# cDNA FLJ13673 fis, clone PLACE1011858, highly similar to BAG family molecular chaperone regulator 2 (B3KN59), Homo sapiens

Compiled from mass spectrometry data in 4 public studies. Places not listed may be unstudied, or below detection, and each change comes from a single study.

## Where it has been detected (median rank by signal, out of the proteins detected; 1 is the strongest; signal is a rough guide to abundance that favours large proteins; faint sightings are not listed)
- gingival fibroblasts (Homo sapiens with Human alphaherpesvirus 1) — no. 640 of 5200 (1 study)
- coronary artery smooth muscle cells — no. 720 of 3600 (2 studies, 720 to 730)

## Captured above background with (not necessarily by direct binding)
- GFP-Trap pull-downs from human RPE1 WDR34 knockout cells stably expressing GFP-tagged proteins; GFP-WDR34 wild type pull-down vs GFP alone: 3.7-fold (n=2)